## Cpr92F Cuticular protein 92F in Drosophila melanogaster [Q9VDJ8]

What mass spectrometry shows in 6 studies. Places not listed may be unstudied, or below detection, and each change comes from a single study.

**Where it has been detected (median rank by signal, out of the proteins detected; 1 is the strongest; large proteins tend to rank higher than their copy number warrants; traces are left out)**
female reproductive tract [rank 430 of 1700 (1 study)]
head [rank 760 of 4600 (2 studies, 280 to 1200)]
flight muscle [rank 670 of 2200 (1 study)]
whole body [rank 1200 of 3100 (1 study)]

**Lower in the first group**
salm knockdown vs wild type — indirect flight muscles of adult Drosophila melanogaster — 2x (n=2)